**FBA14 Fructose-bisphosphate aldolase in Triticum aestivum**

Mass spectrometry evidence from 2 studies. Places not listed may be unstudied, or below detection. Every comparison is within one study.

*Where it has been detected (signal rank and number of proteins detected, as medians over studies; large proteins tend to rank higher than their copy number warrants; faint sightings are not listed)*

• root	rank 170 of 6100 (1 study)
• sourdough bread (microbial community with Triticum aestivum)	rank 120 of 1800 (1 study)
• yeast bread (Triticum aestivum with Saccharomyces cerevisiae)	rank 170 of 1400 (1 study)